Bos taurus Myotrophin (MTPN)

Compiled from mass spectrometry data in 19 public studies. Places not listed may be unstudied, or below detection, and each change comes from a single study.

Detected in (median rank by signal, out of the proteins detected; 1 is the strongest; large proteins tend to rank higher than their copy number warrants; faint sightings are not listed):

- vitreous humor — #200 of 1200 (1 study)
- rumen wall — #160 of 560 (1 study)
- corpus luteum — #330 of 1700 (1 study)
- soft palate epithelial cells (Bos taurus with Foot-and-mouth disease virus) — #550 of 2400 (1 study)
- testis — #840 of 4400 (1 study)
- liver — #350 of 720 (1 study)
- granulosa cells — #880 of 4100 (1 study)
- anterior pituitary — #1000 of 3800 (1 study)
- MDBK cells — #960 of 3100 (1 study)
- MDBK cells (Bos taurus with Caprine alphaherpesvirus 1) — #960 of 3100 (1 study)
- cumulus cells — #860 of 2100 (1 study)
- oocytes — #560 of 840 (1 study)
- rumen epithelium — #1100 of 3000 (1 study)
- blastocyst — #990 of 2300 (1 study)
- cerebral cortex — #720 of 1200 (1 study)
- endometrial epithelial cells — #850 of 1700 (1 study)
- arcuate nucleus — #1400 of 4300 (1 study)
- milk somatic cells — #860 of 1500 (1 study)
- submandibular gland — #1300 of 3100 (1 study)
- kidney — #1900 of 5200 (1 study)

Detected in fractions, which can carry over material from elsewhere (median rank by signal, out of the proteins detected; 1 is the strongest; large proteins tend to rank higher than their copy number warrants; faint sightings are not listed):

- lens cortex, soluble fraction — #53 of 710 (1 study)
- lens cortex, insoluble fraction — #350 of 1200 (1 study)

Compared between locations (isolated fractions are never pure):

- soluble fraction of lens cortex fiber cells from bovine lenses | outer cortex region 1 vs outer cortex region 2 | 2.1× lower (n=4)